# Ribosomal RNA large subunit methyltransferase G (rlmG), Pseudomonas aeruginosa [Q9HVH4]

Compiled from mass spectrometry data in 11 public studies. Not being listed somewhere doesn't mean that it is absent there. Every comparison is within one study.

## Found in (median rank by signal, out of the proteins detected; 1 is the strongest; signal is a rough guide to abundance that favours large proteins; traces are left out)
- cultured cells (Pseudomonas aeruginosa with Pseudomonas phage phiKZ)	rank 990 of 3000 (2 studies, 490 to 1500)
- cultured cells	rank 1700 of 3300 (9 studies, middle half 1500 to 1900)
- cultured cells (Pseudomonas aeruginosa with Pseudomonas phage WCHPA-P1)	rank 1800 of 3400 (1 study)